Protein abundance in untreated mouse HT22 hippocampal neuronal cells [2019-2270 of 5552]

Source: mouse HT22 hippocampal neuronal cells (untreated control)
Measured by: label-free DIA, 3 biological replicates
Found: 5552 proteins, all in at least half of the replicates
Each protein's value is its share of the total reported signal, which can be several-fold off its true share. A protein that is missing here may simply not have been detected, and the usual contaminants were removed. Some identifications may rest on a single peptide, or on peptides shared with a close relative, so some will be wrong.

| symbol | accession | protein name | abundance (ppm) | found in |
| --- | --- | --- | --- | --- |
| Pspc1 | Q8R326 | Paraspeckle component 1 | 39 | 3/3 |
| Fip1l1 | Q9D824 | Pre-mRNA 3'-end-processing factor FIP1 | 39 | 2/3 |
| Cab39 | Q06138 | Calcium-binding protein 39 | 39 | 3/3 |
| Pef1 | Q8BFY6 | Peflin | 39 | 3/3 |
| Pds5a | Q6A026 | Sister chromatid cohesion protein PDS5 homolog A | 39 | 3/3 |
| Ncs1 | Q8BNY6 | Neuronal calcium sensor 1 | 39 | 3/3 |
| Pter | Q60866 | N-acetyltaurine hydrolase | 39 | 3/3 |
| Grhpr | Q91Z53 | Glyoxylate reductase/hydroxypyruvate reductase | 39 | 3/3 |
| Vamp8 | O70404 | Vesicle-associated membrane protein 8 | 39 | 2/3 |
| Nampt | Q99KQ4 | Nicotinamide phosphoribosyltransferase | 39 | 3/3 |
| Acy3 | Q91XE4 | N-acyl-aromatic-L-amino acid amidohydrolase (carboxylate-forming) | 39 | 3/3 |
| Metap2 | O08663 | Methionine aminopeptidase 2 | 39 | 3/3 |
| Wrnip1 | Q91XU0 | ATPase WRNIP1 | 39 | 3/3 |
| Surf1 | P09925 | Surfeit locus protein 1 | 39 | 3/3 |
| Mrps34 | Q9JIK9 | Small ribosomal subunit protein mS34 | 39 | 3/3 |
| Stx12 | Q9ER00 | Syntaxin-12 | 39 | 3/3 |
| Snrnp40 | Q6PE01 | U5 small nuclear ribonucleoprotein 40 kDa protein | 39 | 3/3 |
| Sltm | Q8CH25 | SAFB-like transcription modulator | 39 | 3/3 |
| Mrps26 | Q80ZS3 | Small ribosomal subunit protein mS26 | 39 | 3/3 |
| Cdkn2c | Q60772 | Cyclin-dependent kinase 4 inhibitor C | 39 | 3/3 |
| Paip1 | Q8VE62 | Polyadenylate-binding protein-interacting protein 1 | 39 | 3/3 |
| Rbm28 | Q8CGC6 | RNA-binding protein 28 | 39 | 3/3 |
| Nup43 | P59235 | Nucleoporin Nup43 | 38 | 3/3 |
| Chmp6 | P0C0A3 | Charged multivesicular body protein 6 | 38 | 3/3 |
| Lipe | P54310 | Hormone-sensitive lipase | 38 | 3/3 |
| Mgst3 | Q9CPU4 | Glutathione S-transferase 3, mitochondrial | 38 | 3/3 |
| Snx6 | Q6P8X1 | Sorting nexin-6 | 38 | 3/3 |
| Arl6ip5 | Q8R5J9 | PRA1 family protein 3 | 38 | 3/3 |
| Abcb1b | P06795 | ATP-dependent translocase ABCB1 | 38 | 3/3 |
| Gemin5 | Q8BX17 | Gem-associated protein 5 | 38 | 3/3 |
| Praf2 | Q9JIG8 | PRA1 family protein 2 | 38 | 3/3 |
| Rad17 | Q6NXW6 | Cell cycle checkpoint protein RAD17 | 38 | 3/3 |
| Flot1 | O08917 | Flotillin-1 | 38 | 3/3 |
| Kif2c | Q922S8 | Kinesin-like protein KIF2C | 38 | 3/3 |
| Gbp3 | Q61107 | Guanylate-binding protein 3 | 38 | 3/3 |
| Gtf3c4 | Q8BMQ2 | General transcription factor 3C polypeptide 4 | 38 | 3/3 |
| Ncapd2 | Q8K2Z4 | Condensin complex subunit 1 | 38 | 3/3 |
| Snap23 | O09044 | Synaptosomal-associated protein 23 | 38 | 3/3 |
| Rab3gap2 | Q8BMG7 | Rab3 GTPase-activating protein non-catalytic subunit | 38 | 3/3 |
| Ap1g1 | P22892 | AP-1 complex subunit gamma-1 | 38 | 3/3 |
| Cyp1b1 | Q64429 | Cytochrome P450 1B1 | 38 | 3/3 |
| Mrpl2 | Q9D773 | Large ribosomal subunit protein uL2m | 38 | 3/3 |
| Arhgef1 | Q61210 | Rho guanine nucleotide exchange factor 1 | 38 | 3/3 |
| Safb2 | Q80YR5 | Scaffold attachment factor B2 | 38 | 3/3 |
| Enpp3 | Q6DYE8 | Ectonucleotide pyrophosphatase/phosphodiesterase family member 3 | 38 | 3/3 |
| Yes1 | Q04736 | Tyrosine-protein kinase Yes | 38 | 3/3 |
| Dhx36 | Q8VHK9 | ATP-dependent DNA/RNA helicase DHX36 | 38 | 3/3 |
| Hpcal1 | P62748 | Hippocalcin-like protein 1 | 38 | 3/3 |
| Vps26c | O35075 | Vacuolar protein sorting-associated protein 26C | 38 | 3/3 |
| Atp5pf | P97450 | ATP synthase peripheral stalk subunit F6, mitochondrial | 38 | 3/3 |
| Sf3b5 | Q923D4 | Splicing factor 3B subunit 5 | 38 | 3/3 |
| Dpys | Q9EQF5 | Dihydropyrimidinase | 38 | 3/3 |
| Eif3h | Q91WK2 | Eukaryotic translation initiation factor 3 subunit H | 38 | 3/3 |
| Pus3 | Q9JI38 | tRNA pseudouridine(38/39) synthase | 38 | 3/3 |
| Magt1 | Q9CQY5 | Dolichyl-diphosphooligosaccharide--protein glycosyltransferase subunit MAGT1 | 38 | 3/3 |
| Ovca2 | Q9D7E3 | Esterase OVCA2 | 38 | 3/3 |
| Ankrd17 | Q99NH0 | Ankyrin repeat domain-containing protein 17 | 38 | 3/3 |
| Toe1 | Q9D2E2 | Target of EGR1 protein 1 | 38 | 3/3 |
| Srpra | Q9DBG7 | Signal recognition particle receptor subunit alpha | 37 | 3/3 |
| Ptpn23 | Q6PB44 | Tyrosine-protein phosphatase non-receptor type 23 | 37 | 3/3 |
| Plcb3 | P51432 | 1-phosphatidylinositol 4,5-bisphosphate phosphodiesterase beta-3 | 37 | 3/3 |
| Polr1c | P52432 | DNA-directed RNA polymerases I and III subunit RPAC1 | 37 | 3/3 |
| Slc25a22 | Q9D6M3 | Mitochondrial glutamate carrier 1 | 37 | 3/3 |
| Yipf5 | Q9EQQ2 | Protein YIPF5 | 37 | 2/3 |
| Sigmar1 | O55242 | Sigma non-opioid intracellular receptor 1 | 37 | 3/3 |
| Txn2 | P97493 | Thioredoxin, mitochondrial | 37 | 3/3 |
| Rnpep | Q8VCT3 | Aminopeptidase B | 37 | 3/3 |
| Gstz1 | Q9WVL0 | Maleylacetoacetate isomerase | 37 | 3/3 |
| Ppm1b | P36993 | Protein phosphatase 1B | 37 | 3/3 |
| Trip13 | Q3UA06 | Pachytene checkpoint protein 2 homolog | 37 | 3/3 |
| Gnpat | P98192 | Dihydroxyacetone phosphate acyltransferase | 37 | 3/3 |
| Rab4a | P56371 | Ras-related protein Rab-4A | 37 | 3/3 |
| Pip4p2 | Q9CZX7 | Type 2 phosphatidylinositol 4,5-bisphosphate 4-phosphatase | 37 | 3/3 |
| Tor1b | Q9ER41 | Torsin-1B | 37 | 3/3 |
| Abcb10 | Q9JI39 | ATP-binding cassette sub-family B member 10, mitochondrial | 37 | 3/3 |
| Opa3 | Q505D7 | Optic atrophy 3 protein homolog | 37 | 3/3 |
| Gmfb | Q9CQI3 | Glia maturation factor beta | 37 | 3/3 |
| Cul1 | Q9WTX6 | Cullin-1 | 37 | 3/3 |
| Tln2 | Q71LX4 | Talin-2 | 37 | 3/3 |
| Mien1 | Q9CQ86 | Migration and invasion enhancer 1 | 37 | 3/3 |
| Srrm2 | Q8BTI8 | Serine/arginine repetitive matrix protein 2 | 37 | 2/3 |
| Nub1 | P54729 | NEDD8 ultimate buster 1 | 37 | 3/3 |
| Coasy | Q9DBL7 | Bifunctional coenzyme A synthase | 37 | 3/3 |
| Ctnnbl1 | Q9CWL8 | Beta-catenin-like protein 1 | 37 | 3/3 |
| Nup107 | Q8BH74 | Nuclear pore complex protein Nup107 | 37 | 3/3 |
| Ecsit | Q9QZH6 | Evolutionarily conserved signaling intermediate in Toll pathway, mitochondrial | 37 | 3/3 |
| Ipo11 | Q8K2V6 | Importin-11 | 37 | 3/3 |
| Ccar1 | Q8CH18 | Cell division cycle and apoptosis regulator protein 1 | 36 | 3/3 |
| Pcyt1a | P49586 | Choline-phosphate cytidylyltransferase A | 36 | 3/3 |
| Kifc1 | Q9QWT9 | Kinesin-like protein KIFC1 | 36 | 3/3 |
| Ahsa2 | Q8N9S3 | Activator of 90 kDa heat shock protein ATPase homolog 2 | 36 | 3/3 |
| Acyp2 | P56375 | Acylphosphatase-2 | 36 | 3/3 |
| Vwa8 | Q8CC88 | von Willebrand factor A domain-containing protein 8 | 36 | 2/3 |
| Spg21 | Q9CQC8 | Maspardin | 36 | 3/3 |
| Rrp12 | Q6P5B0 | RRP12-like protein | 36 | 3/3 |
| Kank2 | Q8BX02 | KN motif and ankyrin repeat domain-containing protein 2 | 36 | 3/3 |
| Washc4 | Q3UMB9 | WASH complex subunit 4 | 36 | 3/3 |
| Fxr2 | Q9WVR4 | RNA-binding protein FXR2 | 36 | 3/3 |
| Atp6v0a2 | P15920 | V-type proton ATPase 116 kDa subunit a 2 | 36 | 3/3 |
| Rrp36 | Q3UFY0 | Ribosomal RNA processing protein 36 homolog | 36 | 3/3 |
| Hpca | P84075 | Neuron-specific calcium-binding protein hippocalcin | 36 | 3/3 |
| Emg1 | O35130 | Ribosomal RNA small subunit methyltransferase NEP1 | 36 | 3/3 |
| Haus5 | Q9D786 | HAUS augmin-like complex subunit 5 | 36 | 3/3 |
| P2rx4 | Q9JJX6 | P2X purinoceptor 4 | 36 | 3/3 |
| Ppp6r3 | Q922D4 | Serine/threonine-protein phosphatase 6 regulatory subunit 3 | 36 | 3/3 |
| Gpaa1 | Q9WTK3 | GPI-anchor transamidase component GPAA1 | 36 | 3/3 |
| Ckap2 | Q3V1H1 | Cytoskeleton-associated protein 2 | 36 | 3/3 |
| Tubgcp3 | P58854 | Gamma-tubulin complex component 3 | 36 | 3/3 |
| Ppie | Q9QZH3 | Peptidyl-prolyl cis-trans isomerase E | 36 | 3/3 |
| Mtor | Q9JLN9 | Serine/threonine-protein kinase mTOR | 36 | 3/3 |
| Usp7 | Q6A4J8 | Ubiquitin carboxyl-terminal hydrolase 7 | 36 | 3/3 |
| Hells | Q60848 | Lymphocyte-specific helicase | 36 | 3/3 |
| Vta1 | Q9CR26 | Vacuolar protein sorting-associated protein VTA1 homolog | 36 | 3/3 |
| Racgap1 | Q9WVM1 | Rac GTPase-activating protein 1 | 36 | 3/3 |
| Chuk | Q60680 | Inhibitor of nuclear factor kappa-B kinase subunit alpha | 35 | 3/3 |
| Mtres1 | Q9CQF4 | Mitochondrial transcription rescue factor 1 | 35 | 3/3 |
| Asf1a | Q9CQE6 | Histone chaperone ASF1A | 35 | 3/3 |
| Casp6 | O08738 | Caspase-6 | 35 | 3/3 |
| Fdx1 | P46656 | Adrenodoxin, mitochondrial | 35 | 3/3 |
| Chordc1 | Q9D1P4 | Cysteine and histidine-rich domain-containing protein 1 | 35 | 3/3 |
| Fads1 | Q920L1 | Acyl-CoA (8-3)-desaturase | 35 | 3/3 |
| Anapc1 | P53995 | Anaphase-promoting complex subunit 1 | 35 | 3/3 |
| Mrpl18 | Q9CQL5 | Large ribosomal subunit protein uL18m | 35 | 3/3 |
| Ostc | Q78XF5 | Oligosaccharyltransferase complex subunit OSTC | 35 | 3/3 |
| Atxn7l3b | Q3UD01 | Ataxin-7-like protein 3B | 35 | 3/3 |
| Atad1 | Q9D5T0 | Outer mitochondrial transmembrane helix translocase | 35 | 3/3 |
| Mrpl48 | Q8JZS9 | Large ribosomal subunit protein mL48 | 35 | 3/3 |
| Ano6 | Q6P9J9 | Anoctamin-6 | 35 | 3/3 |
| Emc4 | Q9CZX9 | ER membrane protein complex subunit 4 | 35 | 3/3 |
| Slc12a7 | Q9WVL3 | Solute carrier family 12 member 7 | 35 | 3/3 |
| Poglut2 | Q9JHP7 | Protein O-glucosyltransferase 2 | 35 | 3/3 |
| Tead1 | P30051 | Transcriptional enhancer factor TEF-1 | 35 | 3/3 |
| Thumpd3 | P97770 | tRNA (guanine(6)-N(2))-methyltransferase THUMP3 | 35 | 3/3 |
| Ogfr | Q99PG2 | Opioid growth factor receptor | 35 | 3/3 |
| Ranbp3 | Q9CT10 | Ran-binding protein 3 | 35 | 3/3 |
| Snrpb2 | Q9CQI7 | U2 small nuclear ribonucleoprotein B'' | 35 | 3/3 |
| Casp8 | O89110 | Caspase-8 | 35 | 3/3 |
| Gusb | P12265 | Beta-glucuronidase | 35 | 3/3 |
| Hsd17b11 | Q9EQ06 | Estradiol 17-beta-dehydrogenase 11 | 35 | 3/3 |
| Tfb1m | Q8JZM0 | Dimethyladenosine transferase 1, mitochondrial | 35 | 3/3 |
| Mrps9 | Q9D7N3 | Small ribosomal subunit protein uS9m | 35 | 3/3 |
| Rpia | P47968 | Ribose-5-phosphate isomerase | 35 | 3/3 |
| Ube2c | Q9D1C1 | Ubiquitin-conjugating enzyme E2 C | 35 | 3/3 |
| Nup85 | Q8R480 | Nuclear pore complex protein Nup85 | 34 | 3/3 |
| Tmem11 | Q8BK08 | Transmembrane protein 11, mitochondrial | 34 | 3/3 |
| Romo1 | P60603 | Reactive oxygen species modulator 1 | 34 | 3/3 |
| Pea15 | Q62048 | Astrocytic phosphoprotein PEA-15 | 34 | 3/3 |
| Nol6 | Q8R5K4 | Nucleolar protein 6 | 34 | 3/3 |
| Pnkp | Q9JLV6 | Bifunctional polynucleotide phosphatase/kinase | 34 | 3/3 |
| Zw10 | O54692 | Centromere/kinetochore protein zw10 homolog | 34 | 3/3 |
| Rpl7l1 | Q9D8M4 | Large ribosomal subunit protein uL30-like 1 | 34 | 3/3 |
| D2hgdh | Q8CIM3 | D-2-hydroxyglutarate dehydrogenase, mitochondrial | 34 | 3/3 |
| Pdap1 | Q3UHX2 | 28 kDa heat- and acid-stable phosphoprotein | 34 | 2/3 |
| Xpo4 | Q9ESJ0 | Exportin-4 | 34 | 3/3 |
| Cotl1 | Q9CQI6 | Coactosin-like protein | 34 | 3/3 |
| Akt1 | P31750 | RAC-alpha serine/threonine-protein kinase | 34 | 3/3 |
| Egfr | Q01279 | Epidermal growth factor receptor | 34 | 3/3 |
| Usp47 | Q8BY87 | Ubiquitin carboxyl-terminal hydrolase 47 | 34 | 3/3 |
| Fuca1 | Q99LJ1 | Tissue alpha-L-fucosidase | 34 | 3/3 |
| Smarce1 | O54941 | SWI/SNF-related matrix-associated actin-dependent regulator of chromatin subfamily E member 1 | 34 | 3/3 |
| Uqcc2 | Q9CQY6 | Ubiquinol-cytochrome c reductase complex assembly factor 2 | 34 | 3/3 |
| Gps1 | Q99LD4 | COP9 signalosome complex subunit 1 | 34 | 3/3 |
| Mccc1 | Q99MR8 | Methylcrotonoyl-CoA carboxylase subunit alpha, mitochondrial | 34 | 3/3 |
| Atpaf1 | Q811I0 | ATP synthase mitochondrial F1 complex assembly factor 1 | 34 | 3/3 |
| Synpo | Q8CC35 | Synaptopodin | 34 | 2/3 |
| Spg7 | Q3ULF4 | Mitochondrial inner membrane m-AAA protease component paraplegin | 34 | 3/3 |
| Ptk2 | P34152 | Focal adhesion kinase 1 | 34 | 3/3 |
| Spcs3 | Q6ZWQ7 | Signal peptidase complex subunit 3 | 34 | 3/3 |
| Spag9 | Q58A65 | C-Jun-amino-terminal kinase-interacting protein 4 | 34 | 3/3 |
| Rab5b | P61021 | Ras-related protein Rab-5B | 34 | 3/3 |
| Dtx3l | Q3UIR3 | E3 ubiquitin-protein ligase DTX3L | 34 | 3/3 |
| Tbrg4 | Q91YM4 | FAST kinase domain-containing protein 4 | 34 | 3/3 |
| Ifit3 | Q64345 | Interferon-induced protein with tetratricopeptide repeats 3 | 34 | 3/3 |
| Vps35l | Q8BWQ6 | VPS35 endosomal protein-sorting factor-like | 34 | 3/3 |
| Myo18a | Q9JMH9 | Unconventional myosin-XVIIIa | 34 | 3/3 |
| Mrpl50 | Q8VDT9 | Large ribosomal subunit protein mL50 | 34 | 3/3 |
| Rai14 | Q9EP71 | Ankycorbin | 34 | 3/3 |
| Tmem106a | Q8VC04 | Transmembrane protein 106A | 34 | 3/3 |
| Tbc1d15 | Q9CXF4 | TBC1 domain family member 15 | 34 | 3/3 |
| Smarca4 | Q3TKT4 | SWI/SNF-related matrix-associated actin-dependent regulator of chromatin subfamily A member 4 | 34 | 3/3 |
| Commd9 | Q8K2Q0 | COMM domain-containing protein 9 | 34 | 3/3 |
| Nubp1 | Q9R060 | Cytosolic Fe-S cluster assembly factor NUBP1 | 34 | 3/3 |
| Polr1f | Q78WZ7 | DNA-directed RNA polymerase I subunit RPA43 | 34 | 3/3 |
| Lgalsl | Q8VED9 | Galectin-related protein | 34 | 3/3 |
| Ndufaf7 | Q9CWG8 | Protein arginine methyltransferase NDUFAF7, mitochondrial | 34 | 3/3 |
| Asrgl1 | Q8C0M9 | Isoaspartyl peptidase/L-asparaginase | 34 | 3/3 |
| Srp54 | P14576 | Signal recognition particle subunit SRP54 | 34 | 3/3 |
| Unc45a | Q99KD5 | Protein unc-45 homolog A | 34 | 3/3 |
| Cdc123 | Q8CII2 | Translation initiation factor eIF2 assembly protein | 34 | 3/3 |
| Cfap36 | Q8C6E0 | Cilia- and flagella-associated protein 36 | 33 | 3/3 |
| Mia3 | Q8BI84 | Transport and Golgi organization protein 1 homolog | 33 | 3/3 |
| Saal1 | Q9D2C2 | Protein SAAL1 | 33 | 3/3 |
| Syngr2 | O55101 | Synaptogyrin-2 | 33 | 3/3 |
| Rnaset2a | C0HKG5 | Ribonuclease T2-A | 33 | 3/3 |
| Dctn5 | Q9QZB9 | Dynactin subunit 5 | 33 | 3/3 |
| Iws1 | Q8C1D8 | Protein IWS1 homolog | 33 | 3/3 |
| Bag5 | Q8CI32 | BAG family molecular chaperone regulator 5 | 33 | 3/3 |
| Dcaf7 | P61963 | DDB1- and CUL4-associated factor 7 | 33 | 3/3 |
| Ghitm | Q91VC9 | Growth hormone-inducible transmembrane protein | 33 | 3/3 |
| Bag1 | Q60739 | BAG family molecular chaperone regulator 1 | 33 | 3/3 |
| Nop9 | Q8BMC4 | Nucleolar protein 9 | 33 | 3/3 |
| Cdc16 | Q8R349 | Cell division cycle protein 16 homolog | 33 | 3/3 |
| Unc119b | Q8C4B4 | Protein unc-119 homolog B | 33 | 3/3 |
| Rtf1 | A2AQ19 | RNA polymerase-associated protein RTF1 homolog | 33 | 3/3 |
| Lemd3 | Q9WU40 | Inner nuclear membrane protein Man1 | 33 | 3/3 |
| Pbrm1 | Q8BSQ9 | Protein polybromo-1 | 33 | 3/3 |
| Rps5 | P97461 | Small ribosomal subunit protein uS7 | 33 | 3/3 |
| Copz2 | Q9JHH9 | Coatomer subunit zeta-2 | 33 | 3/3 |
| Sh3glb1 | Q9JK48 | Endophilin-B1 | 33 | 3/3 |
| Vrk2 | Q8BN21 | Serine/threonine-protein kinase VRK2 | 33 | 3/3 |
| Cryzl1 | Q921W4 | Quinone oxidoreductase-like protein 1 | 33 | 3/3 |
| Dnajc9 | Q91WN1 | DnaJ homolog subfamily C member 9 | 33 | 3/3 |
| Mta3 | Q924K8 | Metastasis-associated protein MTA3 | 33 | 3/3 |
| Mki67 | E9PVX6 | Proliferation marker protein Ki-67 | 33 | 2/3 |
| Adprs | Q8CG72 | ADP-ribosylhydrolase ARH3 | 33 | 3/3 |
| Uqcrh | P99028 | Cytochrome b-c1 complex subunit 6, mitochondrial | 33 | 3/3 |
| Naa50 | Q6PGB6 | N-alpha-acetyltransferase 50 | 33 | 3/3 |
| Anapc4 | Q91W96 | Anaphase-promoting complex subunit 4 | 33 | 3/3 |
| Ada | P03958 | Adenosine deaminase | 33 | 3/3 |
| Gtse1 | Q8R080 | G2 and S phase-expressed protein 1 | 33 | 3/3 |
| Sco2 | Q8VCL2 | Protein SCO2 homolog, mitochondrial | 33 | 3/3 |
| Ppp1r12b | Q8BG95 | Protein phosphatase 1 regulatory subunit 12B | 33 | 3/3 |
| Pole3 | Q9JKP7 | DNA polymerase epsilon subunit 3 | 33 | 3/3 |
| Hspbp1 | Q99P31 | Hsp70-binding protein 1 | 33 | 3/3 |
| Fam136a | Q9CR98 | Protein FAM136A | 33 | 3/3 |
| Hook3 | Q8BUK6 | Protein Hook homolog 3 | 33 | 3/3 |
| Ephb2 | P54763 | Ephrin type-B receptor 2 | 33 | 3/3 |
| Prkci | Q62074 | Protein kinase C iota type | 33 | 3/3 |
| Hat1 | Q8BY71 | Histone acetyltransferase type B catalytic subunit | 33 | 3/3 |
| Tubgcp2 | Q921G8 | Gamma-tubulin complex component 2 | 33 | 3/3 |
| Mix23 | Q8R3Q6 | Protein MIX23 | 33 | 3/3 |
| Nob1 | Q8BW10 | RNA-binding protein NOB1 | 33 | 3/3 |
| Ppp3cb | P48453 | Serine/threonine-protein phosphatase 2B catalytic subunit beta isoform | 33 | 3/3 |
| Exosc6 | Q8BTW3 | Exosome complex component MTR3 | 33 | 3/3 |
| Cul4b | A2A432 | Cullin-4B | 33 | 3/3 |
| Atp5mj | P56379 | ATP synthase F(0) complex subunit j, mitochondrial | 33 | 3/3 |
| Lmf1 | Q3U3R4 | Lipase maturation factor 1 | 33 | 3/3 |
| Mboat7 | Q8CHK3 | Membrane-bound acylglycerophosphatidylinositol O-acyltransferase MBOAT7 | 33 | 3/3 |
| Atp6ap2 | Q9CYN9 | Renin receptor | 33 | 3/3 |
| Lrrc8d | Q8BGR2 | Volume-regulated anion channel subunit LRRC8D | 33 | 3/3 |
| Tradd | Q3U0V2 | Tumor necrosis factor receptor type 1-associated DEATH domain protein | 32 | 3/3 |
| Lemd2 | Q6DVA0 | LEM domain-containing protein 2 | 32 | 3/3 |
| Kyat3 | Q71RI9 | Kynurenine--oxoglutarate transaminase 3 | 32 | 3/3 |
| Sipa1l3 | G3X9J0 | Signal-induced proliferation-associated 1-like protein 3 | 32 | 3/3 |
| Capn1 | O35350 | Calpain-1 catalytic subunit | 32 | 3/3 |
| Ankfy1 | Q810B6 | Rabankyrin-5 | 32 | 3/3 |
| Ston1 | Q8CDJ8 | Stonin-1 | 32 | 3/3 |
| Kdm1a | Q6ZQ88 | Lysine-specific histone demethylase 1A | 32 | 3/3 |
| Mrps35 | Q8BJZ4 | Small ribosomal subunit protein mS35 | 32 | 3/3 |
| Herc4 | Q6PAV2 | Probable E3 ubiquitin-protein ligase HERC4 | 32 | 3/3 |
| Gcdh | Q60759 | Glutaryl-CoA dehydrogenase, mitochondrial | 32 | 3/3 |
| Brk1 | Q91VR8 | Protein BRICK1 | 32 | 3/3 |